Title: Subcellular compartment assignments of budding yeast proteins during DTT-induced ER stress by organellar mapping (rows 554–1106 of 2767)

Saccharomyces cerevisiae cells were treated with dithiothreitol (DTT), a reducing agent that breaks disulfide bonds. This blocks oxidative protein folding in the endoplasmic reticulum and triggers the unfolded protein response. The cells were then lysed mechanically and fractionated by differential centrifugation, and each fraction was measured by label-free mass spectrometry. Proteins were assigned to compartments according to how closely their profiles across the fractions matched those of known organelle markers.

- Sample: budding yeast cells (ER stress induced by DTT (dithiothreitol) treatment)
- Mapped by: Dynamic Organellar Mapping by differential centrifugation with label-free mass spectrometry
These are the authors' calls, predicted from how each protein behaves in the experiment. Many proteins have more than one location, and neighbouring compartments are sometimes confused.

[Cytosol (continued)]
Gene	Note
PET112	UniProt's location: mitochondrion
PEX19	
PFD1	
PFK1	
PFK2	
PFK26	
PFY1	
PGI1	
PGK1	
PGM1	
PGM2	
PHO13	
PHR1	UniProt's location: nucleus and mitochondrion
PIH1	
PIK1	UniProt's location: nucleus and Golgi
PIN4	
PKC1	
PKH2	
PLP1	
PLP2	
PMD1	
PMI40	
PMU1	
PNP1	
POP1	
POP2	
PPH22	
PPT1	UniProt's location: nucleus
PPX1	
PRD1	
PRM15	
PRO1	
PRO2	
PRO3	
PRR1	
PRS1	
PRS2	
PRS3	
PRS4	
PRS5	
PRT1	
PSA1	
PSE1	
PSK1	
PSK2	
PSP1	
PSP2	
PTC2	
PTC3	
PTC4	
PTK2	
PTP1	
PUB1	
PUF2	
PUF4	
PUS4	UniProt's location: nucleus and mitochondrion
PYC1	
PYC2	
PYK2	
PYP1	
QNS1	
QRI1	
RAM2	
RBA50	
RBG1	
RBG2	
RBK1	
RBL2	
RBS1	
RCK2	
RCN2	
RDI1	
REE1	
REG1	UniProt's location: nucleus
REH1	
REI1	
RGA1	
RGA2	
RGC1	
RGD3	
RHB1	UniProt's location: cell membrane
RIA1	
RIB1	
RIB3	
RIB4	UniProt's location: mitochondrion
RIB5	
RIM11	
RIM20	
RIO2	
RKI1	
RKR1	
RLI1	
RMT2	
RNA1	
RNQ1	
RNR2	UniProt's location: nucleus
ROD1	UniProt's location: membrane
ROM2	
ROY1	
RPE1	
RPG1	
RQC1	
RQC2	
RQT4	
RSP5	
RTC3	
RTG1	UniProt's location: nucleus
RTG2	
RTG3	UniProt's location: nucleus
RTR1	
RTS1	
RTT10	
RTT101	
RUP1	
SAC7	
SAH1	
SAK1	
SAM1	
SAM2	
SAM4	
SAP1	
SAP155	
SAS4	UniProt's location: nucleus
SBA1	
SBE22	
SBP1	
SCD6	
SCH9	
SDO1	
SDS22	UniProt's location: nucleus
SDS23	
SDS24	
SEC1	
SEC14	
SER1	
SER2	
SER3	
SER33	
SES1	
SET5	
SFA1	
SFH5	
SGN1	
SGT1	
SGT2	
SHB17	
SHE2	
SHE4	
SHM2	
SIP5	
SIS2	
SIT4	
SKI2	
SKI3	
SKI7	
SKI8	
SKM1	
SKP1	
SKY1	
SLF1	
SLH1	
SMT3	
SMY2	
SNF4	
SOD1	
SOL1	
SOL2	
SOL3	
SPE2	
SPE3	
SRB2	UniProt's location: nucleus
SRL3	
SRO9	
SSA2	
SSA4	
SSB1	
SSB2	
SSD1	
SSE1	
SSE2	
SSK1	
SST2	
SSZ1	
STE11	
STE20	
STE4	
STE7	
STF2	
STI1	
STM1	
SUI1	
SUI2	
SUI3	
SUP35	
SUP45	
SYH1	
SYN8	UniProt's location: endosome membrane
TAE1	
TAL1	
TAO3	
TCP1	
TDA1	
TDA11	
TDA3	
TDH1	
TDH2	
TDH3	
TEF1	
TEF4	
TFS1	
THG1	
THI20	
THI6	
THI80	
THR1	
THR4	
THS1	
TIF1	
TIF11	
TIF3	
TIF34	
TIF35	
TIF4631	
TIF4632	
TIF5	
TIP41	
TKL1	
TMA10	
TMA108	
TMA17	
TMA19	
TMA20	
TMA22	
TMA46	
TMA64	
TMA7	
TMT1	
TPI1	
TPK1	
TPM2	
TPS1	
TPS2	
TPS3	
TPT1	
TRL1	
TRM11	
TRM112	
TRM3	
TRM44	
TRM7	
TRM732	
TRM9	
TRP2	
TRP3	
TRP4	
TRP5	
TRR1	
TRX1	
TRX2	
TSA1	
TSL1	
TSR1	
TSR4	
TUB1	
TUB2	
TUB3	
TYR1	
TYS1	
UBA4	
UBC13	
UBC8	
UBP2	
UBP3	
UBP5	
UBP7	
UBX4	
UBX5	
UFD2	
UFD4	
UFO1	
UGA1	
UGP1	
UPF3	UniProt's location: nucleus
URA1	
URA2	
URA3	
URA4	
URA5	
URA6	
URA7	
URA8	
URE2	
URH1	
UTR1	
UTR4	
VHS2	
VID27	
VIP1	
VMS1	
VPS29	
VPS9	
VTS1	
WHI3	
WHI4	
WRS1	
WWM1	
XKS1	
XRN1	
YAR1	
YBL036C	
YBL055C	
YBP2	
YBR085C-A	
YBR225W	
YCK2	UniProt's location: cell membrane
YCP4	
YCR090C	
YDL086W	
YDL124W	
YDR222W	
YDR239C	
YDR248C	
YDR341C	
YDR391C	
YEF3	
YEL1	
YER034W	
YER134C	
YFR006W	UniProt's location: membrane
YFR016C	
YGL039W	
YGL082W	
YGL185C	
YGR017W	
YGR054W	
YGR111W	
YGR117C	
YGR122W	
YGR210C	
YGR237C	
YGR250C	
YHR020W	
YHR112C	
YHR138C	
YIL055C	
YIL108W	
YIL161W	
YIR035C	
YJL055W	
YJL068C	
YJR011C	
YJR096W	
YKE2	UniProt's location: nucleus
YKL023W	
YKL069W	
YKR018C	
YLL032C	
YLR126C	
YLR177W	
YLR179C	
YLR225C	
YLR257W	
YLR287C	
YML079W	
YML131W	UniProt's location: membrane
YMR027W	
YMR074C	
YMR090W	
YMR099C	
YMR1	
YMR178W	
YMR226C	
YMR315W	
YNK1	
YNL040W	
YNL108C	
YNL134C	
YNL234W	
YNL247W	
YOL057W	
YOL098C	
YOR283W	
YOR289W	
YOR296W	
YOR385W	
YPD1	
YPK1	
YPK2	
YPK3	
YPL067C	
YPL191C	
YPL225W	
YPL245W	
YPL247C	
YPR1	
YPR127W	
YPR147C	UniProt's location: lipid droplet and membrane
YPR148C	
YPR172W	
YPT10	UniProt's location: cell membrane and vesicle
YPT52	UniProt's location: cell membrane and endoplasmic reticulum
YPT6	UniProt's location: cell membrane
YPT7	UniProt's location: late endosome and vacuole
YRB30	
YTA6	
YUH1	
YVH1	
ZNG1	
ZPR1	
ZTA1	
ZUO1	
ZWF1	

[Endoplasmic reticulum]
Gene	Note
AIM14	
ALE1	
ALG1	
ALG11	
ALG12	
ALG13	
ALG2	
ALG5	
ALG9	
ARE2	
BFR1	
BOS1	
CAB5	
CBR1	UniProt's location: mitochondrion
CDC1	
CDS1	
CHO1	
CHO2	
CNE1	
CPR5	
CSG2	
CWH41	
CWH43	
CYB5	
DAP1	
DFM1	
DGK1	
DJP1	UniProt's location: cytoplasm
DPL1	
DPM1	
DSL1	
ECM3	
ELO3	
EMA19	
EMC1	
EMC10	
EMC2	
EMC3	
EMC4	
EMC5	
EPS1	
ERG1	
ERG11	
ERG24	
ERG26	
ERG28	
ERG29	
ERG3	
ERG4	
ERG5	
ERG9	
ERJ5	
ERO1	
ERP4	
ERP5	
ERV2	
EUG1	
EXP1	
FAR8	
FLC1	
GAA1	
GET1	
GET2	
GPI12	
GPI13	
GPI16	
GPI17	
GPT2	
GSF2	
GTB1	
HLJ1	
HMG1	
HMG2	
HMX1	
HRD3	
IFA38	
INP54	
IRE1	
IST2	UniProt's location: cell membrane
JEM1	
KAR2	
KRE5	
LAS21	
LCB1	
LCB2	
LCB3	
LHS1	
LNP1	
LOA1	
LPL1	UniProt's location: lipid droplet and membrane
LRO1	
MCD4	
MGA2	
MMM1	
MNL2	
MNS1	
MPD1	
MPD2	
MSC1	
MSC2	
MSC7	
NCP1	
NNF2	
NSG2	
NTE1	
NUS1	
NVJ2	
OLE1	
OPI3	
ORM2	
OSH6	
OST1	
OST3	
OST6	
OSW7	
PBN1	
PBR1	
PDI1	
PEX30	UniProt's location: peroxisome
PGA2	
PGA3	
PHO86	
PHO88	
PIS1	
PMT1	
PMT2	
PMT3	
PMT4	
PMT6	
PMT7	
RER2	
RFT1	
ROT2	
RTN1	
SAC1	
SCJ1	
SCS2	
SCS7	
SCT1	
SEC12	
SEC20	